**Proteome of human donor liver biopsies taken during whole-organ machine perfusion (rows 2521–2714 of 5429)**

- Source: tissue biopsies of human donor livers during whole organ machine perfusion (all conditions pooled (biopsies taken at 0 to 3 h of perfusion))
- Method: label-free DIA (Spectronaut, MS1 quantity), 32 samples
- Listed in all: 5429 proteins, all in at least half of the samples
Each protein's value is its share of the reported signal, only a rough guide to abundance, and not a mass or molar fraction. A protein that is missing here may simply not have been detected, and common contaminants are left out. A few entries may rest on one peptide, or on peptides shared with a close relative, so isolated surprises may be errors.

| rank | gene | accession | protein name | abundance (ppm) | seen in |
| --- | --- | --- | --- | --- | --- |
| 2521 | GCHFR | P30047 | GTP cyclohydrolase 1 feedback regulatory protein | 24 | 32/32 |
| 2522 | TRIM21 | P19474 | E3 ubiquitin-protein ligase TRIM21 | 24 | 32/32 |
| 2523 | GPC6 | Q9Y625 | Glypican-6 | 24 | 32/32 |
| 2524 | C4B | P0C0L5 | Complement C4-B | 24 | 32/32 |
| 2525 | MRPL19 | P49406 | Large ribosomal subunit protein bL19m | 24 | 32/32 |
| 2526 | CFHR5 | Q9BXR6 | Complement factor H-related protein 5 | 24 | 32/32 |
| 2527 | CSTF3 | Q12996 | Cleavage stimulation factor subunit 3 | 24 | 32/32 |
| 2528 | DPY19L1 | Q2PZI1 | Protein C-mannosyl-transferase DPY19L1 | 24 | 32/32 |
| 2529 | TOR1AIP1 | Q5JTV8 | Torsin-1A-interacting protein 1 | 24 | 32/32 |
| 2530 | STAU1 | O95793 | Double-stranded RNA-binding protein Staufen homolog 1 | 24 | 32/32 |
| 2531 | SLC26A1 | Q9H2B4 | Sulfate anion transporter 1 | 24 | 32/32 |
| 2532 | VPS36 | Q86VN1 | Vacuolar protein-sorting-associated protein 36 | 24 | 32/32 |
| 2533 | SERPINA10 | Q9UK55 | Protein Z-dependent protease inhibitor | 24 | 32/32 |
| 2534 | HBS1L | Q9Y450 | HBS1-like protein | 24 | 32/32 |
| 2535 | RTN4IP1 | Q8WWV3 | NAD(P)H oxidoreductase RTN4IP1, mitochondrial | 24 | 32/32 |
| 2536 | PNPLA6 | Q8IY17 | Patatin-like phospholipase domain-containing protein 6 | 24 | 32/32 |
| 2537 | DDI2 | Q5TDH0 | Protein DDI1 homolog 2 | 24 | 32/32 |
| 2538 | DDX42 | Q86XP3 | ATP-dependent RNA helicase DDX42 | 24 | 32/32 |
| 2539 | PPP6R2 | O75170 | Serine/threonine-protein phosphatase 6 regulatory subunit 2 | 24 | 32/32 |
| 2540 | TBC1D15 | Q8TC07 | TBC1 domain family member 15 | 24 | 32/32 |
| 2541 | UQCC1 | Q9NVA1 | Ubiquinol-cytochrome c reductase complex assembly factor 1 | 24 | 32/32 |
| 2542 | MRPL37 | Q9BZE1 | Large ribosomal subunit protein mL37 | 24 | 32/32 |
| 2543 | TMEM30A | Q9NV96 | Cell cycle control protein 50A | 24 | 32/32 |
| 2544 | GOLPH3 | Q9H4A6 | Golgi phosphoprotein 3 | 24 | 32/32 |
| 2545 | GIPC1 | O14908 | PDZ domain-containing protein GIPC1 | 24 | 32/32 |
| 2546 | PPIL3 | Q9H2H8 | Peptidyl-prolyl cis-trans isomerase-like 3 | 24 | 32/32 |
| 2547 | COX7A2L | O14548 | Cytochrome c oxidase subunit 7A2-like, mitochondrial | 24 | 32/32 |
| 2548 | RAB4B | P61018 | Ras-related protein Rab-4B | 24 | 32/32 |
| 2549 | PHYHD1 | Q5SRE7 | Phytanoyl-CoA dioxygenase domain-containing protein 1 | 24 | 32/32 |
| 2550 | ICE1 | Q9Y2F5 | Little elongation complex subunit 1 | 24 | 26/32 |
| 2551 | PDCD4 | Q53EL6 | Programmed cell death protein 4 | 24 | 32/32 |
| 2552 | NFIC | P08651 | Nuclear factor 1 C-type | 24 | 32/32 |
| 2553 | MRPS31 | Q92665 | Small ribosomal subunit protein mS31 | 24 | 32/32 |
| 2554 | TGOLN2 | O43493 | Trans-Golgi network integral membrane protein 2 | 24 | 32/32 |
| 2555 | NUP210 | Q8TEM1 | Nuclear pore membrane glycoprotein 210 | 24 | 32/32 |
| 2556 | MAPK14 | Q16539 | Mitogen-activated protein kinase 14 | 24 | 32/32 |
| 2557 | TCEA1 | P23193 | Transcription elongation factor A protein 1 | 24 | 32/32 |
| 2558 | SIRT3 | Q9NTG7 | NAD-dependent protein deacetylase sirtuin-3, mitochondrial | 24 | 32/32 |
| 2559 | YIPF4 | Q9BSR8 | Protein YIPF4 | 24 | 32/32 |
| 2560 | GIMAP4 | Q9NUV9 | GTPase IMAP family member 4 | 24 | 32/32 |
| 2561 | MRPL4 | Q9BYD3 | Large ribosomal subunit protein uL4m | 24 | 31/32 |
| 2562 | LAMA5 | O15230 | Laminin subunit alpha-5 | 24 | 32/32 |
| 2563 | DYNLRB2/DYNLRB1 | Q8TF09 | Dynein light chain roadblock-type 2 | 24 | 32/32 |
| 2564 | TM9SF1 | O15321 | Transmembrane 9 superfamily member 1 | 24 | 32/32 |
| 2565 | KRT7 | P08729 | Keratin, type II cytoskeletal 7 | 24 | 32/32 |
| 2566 | PID1 | Q7Z2X4 | PTB-containing, cubilin and LRP1-interacting protein | 24 | 32/32 |
| 2567 | STK24 | Q9Y6E0 | Serine/threonine-protein kinase 24 | 24 | 32/32 |
| 2568 | CELF1 | Q92879 | CUGBP Elav-like family member 1 | 24 | 32/32 |
| 2569 | NHLRC2 | Q8NBF2 | NHL repeat-containing protein 2 | 24 | 32/32 |
| 2570 | RBM4 | Q9BWF3 | RNA-binding protein 4 | 24 | 32/32 |
| 2571 | CMC4 | P56277 | Cx9C motif-containing protein 4 | 24 | 32/32 |
| 2572 | ATP13A1 | Q9HD20 | Endoplasmic reticulum transmembrane helix translocase | 24 | 32/32 |
| 2573 | FKBP15 | Q5T1M5 | FK506-binding protein 15 | 24 | 32/32 |
| 2574 | USP47 | Q96K76 | Ubiquitin carboxyl-terminal hydrolase 47 | 24 | 32/32 |
| 2575 | CYP39A1 | Q9NYL5 | 24-hydroxycholesterol 7-alpha-hydroxylase | 24 | 32/32 |
| 2576 | RUSF1 | Q96GQ5 | RUS family member 1 | 24 | 32/32 |
| 2577 | SUGCT | Q9HAC7 | Succinyl-CoA:glutarate CoA-transferase | 24 | 32/32 |
| 2578 | HDAC1 | Q13547 | Histone deacetylase 1 | 24 | 32/32 |
| 2579 | PPT1 | P50897 | Palmitoyl-protein thioesterase 1 | 24 | 32/32 |
| 2580 | UBE2V2 | Q15819 | Ubiquitin-conjugating enzyme E2 variant 2 | 24 | 32/32 |
| 2581 | SNW1 | Q13573 | SNW domain-containing protein 1 | 24 | 32/32 |
| 2582 | SLC18A2 | Q05940 | Synaptic vesicular amine transporter | 24 | 32/32 |
| 2583 | PTPN6 | P29350 | Tyrosine-protein phosphatase non-receptor type 6 | 24 | 32/32 |
| 2584 | OIT3 | Q8WWZ8 | Oncoprotein-induced transcript 3 protein | 23 | 32/32 |
| 2585 | AGFG2 | O95081 | Arf-GAP domain and FG repeat-containing protein 2 | 23 | 32/32 |
| 2586 | CKB | P12277 | Creatine kinase B-type | 23 | 32/32 |
| 2587 | CUX1 | P39880 | Homeobox protein cut-like 1 | 23 | 32/32 |
| 2588 | ARL3 | P36405 | ADP-ribosylation factor-like protein 3 | 23 | 32/32 |
| 2589 | NDUFAF4 | Q9P032 | NADH dehydrogenase [ubiquinone] 1 alpha subcomplex assembly factor 4 | 23 | 32/32 |
| 2590 | HTRA2 | O43464 | Serine protease HTRA2, mitochondrial | 23 | 32/32 |
| 2591 | ATP6AP1 | Q15904 | V-type proton ATPase subunit S1 | 23 | 32/32 |
| 2592 | SPPL2A | Q8TCT8 | Signal peptide peptidase-like 2A | 23 | 32/32 |
| 2593 | GPR107 | Q5VW38 | Protein GPR107 | 23 | 32/32 |
| 2594 | MRPS22 | P82650 | Small ribosomal subunit protein mS22 | 23 | 32/32 |
| 2595 | YKT6 | O15498 | Synaptobrevin homolog YKT6 | 23 | 32/32 |
| 2596 | RAPH1 | Q70E73 | Ras-associated and pleckstrin homology domains-containing protein 1 | 23 | 32/32 |
| 2597 | SEC16A | O15027 | Protein transport protein Sec16A | 23 | 32/32 |
| 2598 | MRPL3 | P09001 | Large ribosomal subunit protein uL3m | 23 | 32/32 |
| 2599 | NDUFB1 | O75438 | NADH dehydrogenase [ubiquinone] 1 beta subcomplex subunit 1 | 23 | 32/32 |
| 2600 | LEMD2 | Q8NC56 | LEM domain-containing protein 2 | 23 | 32/32 |
| 2601 | BCCIP | Q9P287 | BRCA2 and CDKN1A-interacting protein | 23 | 32/32 |
| 2602 | UNC45A | Q9H3U1 | Protein unc-45 homolog A | 23 | 32/32 |
| 2603 | SERPINE1 | P05121 | Plasminogen activator inhibitor 1 | 23 | 32/32 |
| 2604 | GOSR1 | O95249 | Golgi SNAP receptor complex member 1 | 23 | 32/32 |
| 2605 | CES3 | Q6UWW8 | Carboxylesterase 3 | 23 | 32/32 |
| 2606 | CALU | O43852 | Calumenin | 23 | 32/32 |
| 2607 | SNX27 | Q96L92 | Sorting nexin-27 | 23 | 32/32 |
| 2608 | ATP5MF | P56134 | ATP synthase F(0) complex subunit f, mitochondrial | 23 | 32/32 |
| 2609 | ADGRL2 | O95490 | Adhesion G protein-coupled receptor L2 | 23 | 32/32 |
| 2610 | NDUFS6 | O75380 | NADH dehydrogenase [ubiquinone] iron-sulfur protein 6, mitochondrial | 23 | 32/32 |
| 2611 | PEX11G | Q96HA9 | Peroxisomal membrane protein 11C | 23 | 32/32 |
| 2612 | MYBBP1A | Q9BQG0 | Myb-binding protein 1A | 23 | 32/32 |
| 2613 | CTSF | Q9UBX1 | Cathepsin F | 23 | 32/32 |
| 2614 | TMEM135 | Q86UB9 | Transmembrane protein 135 | 23 | 32/32 |
| 2615 | TXN2 | Q99757 | Thioredoxin, mitochondrial | 23 | 32/32 |
| 2616 | GBF1 | Q92538 | Golgi-specific brefeldin A-resistance guanine nucleotide exchange factor 1 | 23 | 32/32 |
| 2617 | UTRN | P46939 | Utrophin | 23 | 32/32 |
| 2618 | AKAP12 | Q02952 | A-kinase anchor protein 12 | 23 | 32/32 |
| 2619 | NMRAL1 | Q9HBL8 | NmrA-like family domain-containing protein 1 | 23 | 32/32 |
| 2620 | CTSS | P25774 | Cathepsin S | 23 | 32/32 |
| 2621 | MMGT1 | Q8N4V1 | ER membrane protein complex subunit 5 | 23 | 32/32 |
| 2622 | RPL35 | P42766 | Large ribosomal subunit protein uL29 | 23 | 32/32 |
| 2623 | FMO6P | O60774 | Putative dimethylaniline monooxygenase [N-oxide-forming] 6 | 23 | 32/32 |
| 2624 | ATP2B4 | P23634 | Plasma membrane calcium-transporting ATPase 4 | 23 | 32/32 |
| 2625 | SNU13 | P55769 | NHP2-like protein 1 | 23 | 32/32 |
| 2626 | NUDT9 | Q9BW91 | ADP-ribose pyrophosphatase, mitochondrial | 23 | 32/32 |
| 2627 | IPO4 | Q8TEX9 | Importin-4 | 23 | 32/32 |
| 2628 | GOLGA5 | Q8TBA6 | Golgin subfamily A member 5 | 23 | 32/32 |
| 2629 | SQSTM1 | Q13501 | Sequestosome-1 | 23 | 32/32 |
| 2630 | LSR | Q86X29 | Lipolysis-stimulated lipoprotein receptor | 23 | 32/32 |
| 2631 | CHD4 | Q14839 | Chromodomain-helicase-DNA-binding protein 4 | 23 | 32/32 |
| 2632 | FBXO3 | Q9UK99 | F-box only protein 3 | 23 | 32/32 |
| 2633 | RANBP2 | P49792 | E3 SUMO-protein ligase RanBP2 | 23 | 32/32 |
| 2634 | PGLYRP2 | Q96PD5 | N-acetylmuramoyl-L-alanine amidase | 23 | 32/32 |
| 2635 | ANKHD1 | Q8IWZ3 | Ankyrin repeat and KH domain-containing protein 1 | 23 | 32/32 |
| 2636 | ACTR10 | Q9NZ32 | Actin-related protein 10 | 23 | 32/32 |
| 2637 | PCBP3 | P57721 | Poly(rC)-binding protein 3 | 23 | 32/32 |
| 2638 | PEX11B | O96011 | Peroxisomal membrane protein 11B | 22 | 32/32 |
| 2639 | ARFGAP2 | Q8N6H7 | ADP-ribosylation factor GTPase-activating protein 2 | 22 | 32/32 |
| 2640 | NOSIP | Q9Y314 | Nitric oxide synthase-interacting protein | 22 | 32/32 |
| 2641 | HSPBP1 | Q9NZL4 | Hsp70-binding protein 1 | 22 | 32/32 |
| 2642 | SPG7 | Q9UQ90 | Mitochondrial inner membrane m-AAA protease component paraplegin | 22 | 32/32 |
| 2643 | GCKR | Q14397 | Glucokinase regulatory protein | 22 | 32/32 |
| 2644 | STAB1 | Q9NY15 | Stabilin-1 | 22 | 32/32 |
| 2645 | SMYD5 | Q6GMV2 | Protein-lysine N-trimethyltransferase SMYD5 | 22 | 28/32 |
| 2646 | YTHDF3/YTHDF1 | Q7Z739 | YTH domain-containing family protein 3 | 22 | 32/32 |
| 2647 | FAM3C | Q92520 | Protein FAM3C | 22 | 32/32 |
| 2648 | YIF1A | O95070 | Protein YIF1A | 22 | 32/32 |
| 2649 | OSBPL11 | Q9BXB4 | Oxysterol-binding protein-related protein 11 | 22 | 32/32 |
| 2650 | DGAT1 | O75907 | Diacylglycerol O-acyltransferase 1 | 22 | 32/32 |
| 2651 | JTB | O76095 | Protein JTB | 22 | 32/32 |
| 2652 | LAD1 | O00515 | Ladinin-1 | 22 | 32/32 |
| 2653 | DERL2 | Q9GZP9 | Derlin-2 | 22 | 32/32 |
| 2654 | CTSH | P09668 | Pro-cathepsin H | 22 | 32/32 |
| 2655 | TMEM245 | Q9H330 | Transmembrane protein 245 | 22 | 32/32 |
| 2656 | CD5L | O43866 | CD5 antigen-like | 22 | 32/32 |
| 2657 | MAN2C1 | Q9NTJ4 | Alpha-mannosidase 2C1 | 22 | 32/32 |
| 2658 | SART3 | Q15020 | Spliceosome associated factor 3, U4/U6 recycling protein | 22 | 32/32 |
| 2659 | TARS2 | Q9BW92 | Threonine--tRNA ligase, mitochondrial | 22 | 32/32 |
| 2660 | FAU | P62861 | Ubiquitin-like FUBI-ribosomal protein eS30 fusion protein | 22 | 26/32 |
| 2661 | HDDC3 | Q8N4P3 | Guanosine-3',5'-bis(diphosphate) 3'-pyrophosphohydrolase MESH1 | 22 | 32/32 |
| 2662 | TOMM20 | Q15388 | Mitochondrial import receptor subunit TOM20 homolog | 22 | 31/32 |
| 2663 | UQCRH | P07919 | Cytochrome b-c1 complex subunit 6, mitochondrial | 22 | 32/32 |
| 2664 | KPNA6 | O60684 | Importin subunit alpha-7 | 22 | 32/32 |
| 2665 | GRAMD4 | Q6IC98 | GRAM domain-containing protein 4 | 22 | 32/32 |
| 2666 | CORO7 | P57737 | Coronin-7 | 22 | 32/32 |
| 2667 | MTARC1 | Q5VT66 | Mitochondrial amidoxime-reducing component 1 | 22 | 32/32 |
| 2668 | ACOT12 | Q8WYK0 | Acetyl-coenzyme A thioesterase | 22 | 32/32 |
| 2669 | APBB1IP | Q7Z5R6 | Amyloid beta A4 precursor protein-binding family B member 1-interacting protein | 22 | 32/32 |
| 2670 | SUSD2 | Q9UGT4 | Sushi domain-containing protein 2 | 22 | 32/32 |
| 2671 | GNAO1 | P09471 | Guanine nucleotide-binding protein G(o) subunit alpha | 22 | 32/32 |
| 2672 | DKC1 | O60832 | H/ACA ribonucleoprotein complex subunit DKC1 | 22 | 32/32 |
| 2673 | NOP58 | Q9Y2X3 | Nucleolar protein 58 | 22 | 32/32 |
| 2674 | DHRS7B | Q6IAN0 | Dehydrogenase/reductase SDR family member 7B | 22 | 32/32 |
| 2675 | SPATS2L | Q9NUQ6 | SPATS2-like protein | 22 | 32/32 |
| 2676 | FCSK | Q8N0W3 | L-fucose kinase | 22 | 32/32 |
| 2677 | MRPL46 | Q9H2W6 | Large ribosomal subunit protein mL46 | 22 | 32/32 |
| 2678 | ATP6V1G1 | O75348 | V-type proton ATPase subunit G 1 | 22 | 32/32 |
| 2679 | DEF6 | Q9H4E7 | Differentially expressed in FDCP 6 homolog | 22 | 28/32 |
| 2680 | L3HYPDH | Q96EM0 | Trans-3-hydroxy-L-proline dehydratase | 22 | 32/32 |
| 2681 | NSFL1C | Q9UNZ2 | NSFL1 cofactor p47 | 22 | 32/32 |
| 2682 | RAB24 | Q969Q5 | Ras-related protein Rab-24 | 22 | 32/32 |
| 2683 | WASHC5 | Q12768 | WASH complex subunit 5 | 22 | 32/32 |
| 2684 | MIPEP | Q99797 | Mitochondrial intermediate peptidase | 22 | 32/32 |
| 2685 | TBCA | O75347 | Tubulin-specific chaperone A | 22 | 32/32 |
| 2686 | EMC8 | O43402 | ER membrane protein complex subunit 8 | 22 | 32/32 |
| 2687 | GOLGB1 | Q14789 | Golgin subfamily B member 1 | 22 | 32/32 |
| 2688 | SF3A2 | Q15428 | Splicing factor 3A subunit 2 | 22 | 32/32 |
| 2689 | NUFIP2 | Q7Z417 | FMR1-interacting protein NUFIP2 | 22 | 32/32 |
| 2690 | MRPL9 | Q9BYD2 | Large ribosomal subunit protein bL9m | 21 | 32/32 |
| 2691 | SDR39U1 | Q9NRG7 | Epimerase family protein SDR39U1 | 21 | 32/32 |
| 2692 | DENND10 | Q8TCE6 | DENN domain-containing protein 10 | 21 | 32/32 |
| 2693 | NUP155 | O75694 | Nuclear pore complex protein Nup155 | 21 | 32/32 |
| 2694 | PTPRC | P08575 | Receptor-type tyrosine-protein phosphatase C | 21 | 32/32 |
| 2695 | IGHG2 | P01859 | Immunoglobulin heavy constant gamma 2 | 21 | 32/32 |
| 2696 | PIN4 | Q9Y237 | Peptidyl-prolyl cis-trans isomerase NIMA-interacting 4 | 21 | 32/32 |
| 2697 | NMNAT1 | Q9HAN9 | Nicotinamide/nicotinic acid mononucleotide adenylyltransferase 1 | 21 | 32/32 |
| 2698 | LGALS3BP | Q08380 | Galectin-3-binding protein | 21 | 32/32 |
| 2699 | NIPSNAP2 | O75323 | Protein NipSnap homolog 2 | 21 | 32/32 |
| 2700 | KIAA1217 | Q5T5P2 | Sickle tail protein homolog | 21 | 32/32 |
| 2701 | SLC3A2 | P08195 | Amino acid transporter heavy chain SLC3A2 | 21 | 32/32 |
| 2702 | PIAS2 | O75928 | E3 SUMO-protein ligase PIAS2 | 21 | 32/32 |
| 2703 | COX5A | P20674 | Cytochrome c oxidase subunit 5A, mitochondrial | 21 | 32/32 |
| 2704 | MMS19 | Q96T76 | MMS19 nucleotide excision repair protein homolog | 21 | 32/32 |
| 2705 | KCTD21 | Q4G0X4 | BTB/POZ domain-containing protein KCTD21 | 21 | 32/32 |
| 2706 | PARVG | Q9HBI0 | Gamma-parvin | 21 | 32/32 |
| 2707 | KRAS | P01116 | GTPase KRas | 21 | 32/32 |
| 2708 | DDX21 | Q9NR30 | Nucleolar RNA helicase 2 | 21 | 32/32 |
| 2709 | SCAF11 | Q99590 | Protein SCAF11 | 21 | 24/32 |
| 2710 | STX18 | Q9P2W9 | Syntaxin-18 | 21 | 32/32 |
| 2711 | WDFY1 | Q8IWB7 | WD repeat and FYVE domain-containing protein 1 | 21 | 32/32 |
| 2712 | OSBPL9 | Q96SU4 | Oxysterol-binding protein-related protein 9 | 21 | 32/32 |
| 2713 | SPTB | P11277 | Spectrin beta chain, erythrocytic | 21 | 32/32 |
| 2714 | FAM185A | Q8N0U4 | Protein FAM185A | 21 | 32/32 |